== Os05g0256000 Eukaryotic translation initiation factor 3 subunit I in Oryza sativa ==

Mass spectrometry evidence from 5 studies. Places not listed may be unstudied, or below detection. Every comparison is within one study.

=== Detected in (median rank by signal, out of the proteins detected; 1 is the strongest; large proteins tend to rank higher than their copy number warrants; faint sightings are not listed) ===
cultured cells: rank 170 of 1900 (1 study)
seed: rank 430 of 6000 (1 study)
leaf: rank 1900 of 7800 (3 studies, 430 to 5400)
shoot: rank 2100 of 4300 (1 study)
shoot (Oryza sativa with Rhizoctonia solani): rank 2200 of 4300 (1 study)